== SDHAF4 (Succinate dehydrogenase assembly factor 4, mitochondrial), Homo sapiens ==

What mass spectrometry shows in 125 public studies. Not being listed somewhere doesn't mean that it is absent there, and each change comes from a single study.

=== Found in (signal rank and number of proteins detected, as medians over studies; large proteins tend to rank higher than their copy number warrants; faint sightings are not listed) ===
- CD4+ T cells [rank 1500 of 7700 (1 study)]
- iPSC-derived dopaminergic neurons [rank 2100 of 8800 (1 study)]
- MAST109 cells [rank 2200 of 8700 (1 study)]
- KCNR cells [rank 2200 of 8700 (1 study)]
- HEK293 Flp-In cells [rank 2400 of 8400 (1 study)]
- dorsolateral prefrontal cortex [rank 1400 of 2800 (1 study)]
- left ventricle [rank 2200 of 6100 (2 studies, 2100 to 2300)]
- mammary xenograft tumor (Homo sapiens with Mus musculus) [rank 2600 of 8100 (1 study)]
- Mast97 cells [rank 2800 of 8700 (1 study)]
- mobilized peripheral blood CD34+ cells [rank 2800 of 8300 (1 study)]
- iPSC-derived cardiomyocytes [rank 3000 of 8500 (2 studies, 2400 to 3500)]
- iPSC-derived midbrain dopaminergic neurons [rank 2700 of 6800 (2 studies, 2500 to 3000)]
- jejunal enterocytes [rank 2600 of 6200 (1 study)]
- LP-1 cells [rank 3000 of 8100 (1 study)]
- left atrium [rank 2500 of 5300 (1 study)]
- heart left ventricle [rank 3000 of 6800 (2 studies, 2400 to 3500)]
- lymphoma cell lines [rank 3500 of 9100 (1 study)]
- hepatocytes [rank 2600 of 4800 (2 studies, 2300 to 2800)]
- SH-SY5Y cells [rank 3600 of 9400 (3 studies, 3500 to 5300)]
- right atrium [rank 2700 of 5200 (2 studies, 2600 to 2800)]
- OVCAR-8 cells [rank 2900 of 6000 (1 study)]
- stem cell-derived islets [rank 2700 of 4700 (1 study)]
- granulosa cells [rank 2500 of 4000 (2 studies, 2200 to 2800)]
- peripheral blood mononuclear cells [rank 3300 of 6600 (1 study)]
- MCF7 and T47D cells [rank 3500 of 7400 (1 study)]
- leukemic stem/progenitor cells [rank 3600 of 7800 (1 study)]
- MM6 cells [rank 3100 of 5900 (1 study)]
- jejunal enteroids [rank 3400 of 6700 (1 study)]
- premotor cortex [rank 2500 of 3700 (1 study)]
- HEK293T cells [rank 3300 of 6400 (5 studies, 1300 to 5900)]
- OCI-AML2 cells [rank 2800 of 4400 (2 studies, 1300 to 4200)]
- Huh7 cells [rank 3700 of 7400 (3 studies, 2800 to 4800)]
- iPSC-derived neurons [rank 3600 of 6600 (1 study)]
- colon organoids [rank 3800 of 7500 (1 study)]
- Jurkat cells [rank 4100 of 8400 (3 studies, 3500 to 4100)]
- HEK293T cells (Homo sapiens with Severe acute respiratory syndrome coronavirus 2) [rank 3200 of 5200 (1 study)]
- OPM-2 cells [rank 4000 of 8100 (1 study)]
- OCI-AML3 cells [rank 3200 of 5200 (2 studies, 2400 to 4000)]
- fibroblasts (Homo sapiens with Human betaherpesvirus 5) [rank 3700 of 6900 (1 study)]
- ovarian tumor [rank 4300 of 8900 (1 study)]
- HEK293 cells [rank 3700 of 6900 (8 studies, middle half 3100 to 4600)]
- Ishikawa cells [rank 3800 of 6800 (1 study)]
- MCF7 cells [rank 4200 of 8300 (1 study)]
- MDA-MB-231 cells [rank 4400 of 9300 (5 studies, 2400 to 4900)]
- THP-1 macrophages [rank 3500 of 5600 (1 study)]
- MEL202 R625G-DEG cells [rank 4200 of 7900 (1 study)]
- myocardium [rank 3600 of 6000 (1 study)]
- K562 cells [rank 4200 of 8200 (3 studies, 1400 to 5900)]
- 22Rv1 cells [rank 4000 of 7300 (1 study)]
- DLD-1 cells [rank 4500 of 9300 (2 studies, 2900 to 6200)]
- HT-1080 cells [rank 4400 of 8900 (1 study)]
- embryonic stem cells [rank 4600 of 9300 (2 studies, 3100 to 6100)]
- PANC-1 cells [rank 4300 of 8200 (2 studies, 3500 to 5100)]
- THP-1 cells (Homo sapiens with Semliki Forest virus) [rank 3400 of 4900 (1 study)]
- GSC456 glioblastoma stem cells [rank 4000 of 7000 (1 study)]
- fibroblasts [rank 4000 of 6800 (1 study)]
- transplanted colon organoids [rank 4000 of 6700 (1 study)]
- Mono-Mac-6 cells [rank 3900 of 6000 (1 study)]
- AML cells [rank 4100 of 6600 (1 study)]
- cerebral cortex [rank 3800 of 5500 (2 studies, 3700 to 3900)]
- LNCaP cells [rank 4800 of 8800 (1 study)]
- GP2d cells [rank 4100 of 6200 (1 study)]
- dermal fibroblasts [rank 4000 of 5900 (1 study)]
- PC-3 cells [rank 4700 of 8300 (2 studies, 4300 to 5100)]
- iPSC-derived cardiac cells [rank 4300 of 6800 (1 study)]
- hepatic stellate cells [rank 4100 of 6400 (1 study)]
- PL-21 cells [rank 3900 of 5700 (1 study)]
- MIA PaCa-2 cells [rank 4100 of 6100 (1 study)]
- induced pluripotent stem cells [rank 4700 of 7900 (3 studies, 3800 to 5400)]
- THP-1 cells [rank 4100 of 6000 (3 studies, 3200 to 4100)]
- liver spheroids [rank 4100 of 5900 (1 study)]
- soleus muscle [rank 4000 of 5800 (1 study)]
- OVCAR-3 cells [rank 5000 of 8700 (2 studies, 4700 to 5200)]
- H460 cells [rank 4400 of 6500 (1 study)]
- WM239A cells [rank 4600 of 7100 (1 study)]
- iPSC-derived neuronal cells [rank 4800 of 7600 (1 study)]
- A-498 cells [rank 4800 of 7400 (1 study)]
- Calu-3 cells (Homo sapiens with Severe acute respiratory syndrome coronavirus 2) [rank 4800 of 7400 (1 study)]
- A549 cells [rank 5300 of 8700 (2 studies, 4900 to 5700)]
- SW1990 cells [rank 4800 of 7000 (1 study)]
- SU.86.86 cells [rank 5300 of 7900 (1 study)]
- embryoid bodies [rank 5700 of 9000 (1 study)]
- HCT116 cells [rank 5500 of 8300 (1 study)]
- TT cells [rank 5400 of 8100 (1 study)]
- HepG2 cells [rank 5700 of 8700 (2 studies, 5200 to 6300)]
- MDA-MB-468 cells [rank 6600 of 11000 (1 study)]
- NCI-H929 cells [rank 5900 of 8500 (1 study)]
- colorectal tumor [rank 6500 of 10000 (1 study)]
- lung [rank 6600 of 9800 (2 studies, 5800 to 7300)]

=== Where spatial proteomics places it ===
- mitochondrion [NCI-H1975 cells, Flp-In 293 cells, HEK293 cells, iNeurons]
- nucleus (UniProt gives mitochondrion) [NCI-H1568 cells, NCI-H2009 cells]

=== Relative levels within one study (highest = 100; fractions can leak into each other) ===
- autonomic ganglia cancer cell lines 100, prostate cancer cell lines 50, bone cancer cell lines 35, pancreas cancer cell lines 34, down to biliary tract cancer cell lines 16
- MCF7 cells 100, HCC1937 cells 82, LCC2 cells 71, BT-549 cells 66, down to SK-BR-3 cells 35
- MM1 cells 100, MM6 cells 77, Mono-Mac-6 cells 44, OCI-AML3 cells 40, down to PLB-985 cells 9
- LC4-1 cells 100, 697 cells 90, COG-LL-356h cells 82, ALL-SIL cells 75, down to MOLT-4 cells 37
- Jurkat cells 100, SK-N-AS cells 70, HEK293T cells 42, CAL-33 cells 22

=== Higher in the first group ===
- EBV infection (4 days) vs uninfected — primary B cells isolated from human peripheral blood and cultured — 1.7-fold (n=3)
- EBV infection (7 days) vs uninfected — primary B cells isolated from human peripheral blood and cultured — 1.7-fold (n=3)
- EBV infection (14 days) vs uninfected — primary B cells isolated from human peripheral blood and cultured — 1.7-fold (n=3)
- EBV infection (28 days) vs uninfected — primary B cells isolated from human peripheral blood and cultured — 1.9-fold (n=3)
- IMT1 (96 h) vs untreated — cultured human cancer cells — 1.6-fold (n=5)
- CB039 (24 h) vs DMSO — human HCT-116 colon cancer cells — 3.7-fold (n=4)
- CB093 (24 h) vs DMSO — human HCT-116 colon cancer cells — 2.7-fold (n=4)
- indisulam (24 h) vs DMSO — human HCT116 cells — 4.8-fold (n=6)
- COX6B1 knockout vs wild type — human HEK293 cells — 2.4-fold (n=3)
- ATP5F1B knockout vs wild type — human HEK293 cells — 2.5-fold (n=3)
- narciclasine (24 h) vs DMSO — human HMC3 microglial cells — 3.2-fold (n=3)
- Torin2 (24 h) vs DMSO — human HMC3 microglial cells — 4.4-fold (n=3)
- day 7 of neuronal induction vs undifferentiated iPSCs — human iPSC-derived cells carrying doxycycline-inducible NGN2, cultured feeder-free — 3.4-fold (n=3)
- day 14 of neuronal induction vs undifferentiated iPSCs — human iPSC-derived cells carrying doxycycline-inducible NGN2, cultured feeder-free — 2.5-fold (n=3)
- iPSC 201B7 vs parental dermal fibroblasts — human induced pluripotent stem cells 201B7 vs human dermal fibroblasts HDF1388 in culture — quantified only in iPSC (n=3)
- apical-out suspension culture vs Matrigel culture, both in differentiation medium for 6 days — human jejunal enteroids derived from adult stem cells — 3-fold (n=4)
- CD44 siRNA knockdown vs control — human MDA-MB-231 breast cancer cells — 1.5-fold (n=3)
- palbociclib (7 days) vs DMSO, in serum-containing medium — human MDA-MB-231 breast cancer cells — 1.4-fold (n=2)
- E14 (1 µM, 18 h) vs DMSO — human MM.1S multiple myeloma cells — 1.9-fold (n=4)
- 5 uM brequinar (24 h) vs DMSO — human PaTu-8902 pancreatic cancer cells — 1.4-fold (n=3)
- compound T (48 h) vs DMSO — human PC3 cells — 1.5-fold (n=3)
- day 8 vs day 0 of neuronal induction, 2D culture — human ReNcell neural stem cells differentiated into neurons — 1.3-fold (n=2)
- differentiated vs undifferentiated, wild type — human SH-SY5Y neuroblastoma cells — quantified only in Diff WT (n=3)
- differentiation for 10 days vs undifferentiated, wild type — human SH-SY5Y neuroblastoma cells — 1.5-fold (n=3)

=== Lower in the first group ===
- BRG1 knockout after 8 months vs early time point — human HCT116 colorectal cancer cells — 2.6-fold (n=2)
- auxin-induced UPF1 depletion (24 h) vs DMSO — human HCT116 cells with auxin-inducible degron-tagged UPF1 — 2-fold (n=4)
- E326K GCase overexpression vs empty vector — human Flp-In T-REx HEK293 cells inducibly expressing V5-FLAG-tagged GCase or empty vector — 1.4-fold (n=2)
- MG132 vs DMSO in complete medium — human HEK293T cells — 3.8-fold (n=4)
- MLN4924 vs DMSO in complete medium — human HEK293T cells — 3.4-fold (n=4)
- MG132 vs DMSO in cysteine-free medium — human HEK293T cells — 2.9-fold (n=4)
- MLN4924 vs DMSO in cysteine-free medium — human HEK293T cells — 2.4-fold (n=4)
- 5 uM brequinar (7 days) vs DMSO — human PaTu-8902 pancreatic cancer cells — 1.9-fold (n=3)
- day 18 vs day 0 of neuronal induction, 3D culture — human ReNcell neural stem cells differentiated into neurons — 2-fold (n=2)
- VZV infection (48 h) vs uninfected — human SK-N-BE2 neuroblastoma cells — 1.6-fold (n=12)
- 1 nM R1881 for 14 h vs DMSO — human VCaP prostate cancer cells after 2 days in hormone-deprived medium — 1.7-fold (n=3)
- etoposide-resistant WERI-ETOR vs parental WERI-RB1 — human WERI-RB1 retinoblastoma cells — 2.1-fold (n=5)

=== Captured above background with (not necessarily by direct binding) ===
- NDUFA9 pull-down vs mitochondrial-targeted control, empty vector, DMSO — streptavidin pull-downs of mitochondrial fractions from human cultured cells expressing TurboID (BF) fusions — 6.7-fold (n=3)

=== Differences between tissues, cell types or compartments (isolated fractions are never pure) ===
- membrane/organelle fraction vs cytosol, resting cells — Homo sapiens CD4+ T cells — 4.1-fold higher (n=3)